LOC100775287 Serpin domain-containing protein, Glycine max

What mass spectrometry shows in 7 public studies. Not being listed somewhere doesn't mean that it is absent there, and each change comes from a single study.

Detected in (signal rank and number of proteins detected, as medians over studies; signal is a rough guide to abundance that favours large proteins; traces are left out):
- seed: no. 780 of 3500 (1 study)
- root: no. 1100 of 5500 (1 study)
- alternative protein food: no. 1200 of 4300 (1 study)
- radicle: no. 1200 of 3100 (1 study)
- leaf: no. 950 of 1900 (3 studies, 600 to 2000)